# PF3D7_1346000 (Dynactin subunit 2, putative) in Plasmodium falciparum

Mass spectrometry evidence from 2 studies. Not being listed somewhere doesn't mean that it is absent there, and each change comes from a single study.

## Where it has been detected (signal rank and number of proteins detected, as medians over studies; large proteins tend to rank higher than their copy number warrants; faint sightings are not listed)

• cultured cells [#1300 of 4100 (1 study)]
• stage V gametocytes [#1400 of 2300 (1 study)]

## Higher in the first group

• DPL deletion vs wild type, day 6, in Plasmodium falciparum IGP2 gametocytes in cultured human red blood cells: 2.3-fold (n=4)
• DPL deletion vs wild type, day 9, in Plasmodium falciparum IGP2 gametocytes in cultured human red blood cells: 1.8-fold (n=4)

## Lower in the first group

• GID1 knockout vs wild type, in Plasmodium falciparum parasites in cultured human red blood cells, whole cell lysate: 1.6-fold (n=5)
• GID2 knockout vs wild type, in Plasmodium falciparum parasites in cultured human red blood cells, whole cell lysate: 2.4-fold (n=5)
• GD1 knockout vs wild type, day 5, in Plasmodium falciparum gametocytes in cultured human red blood cells: 1.6-fold (n=5)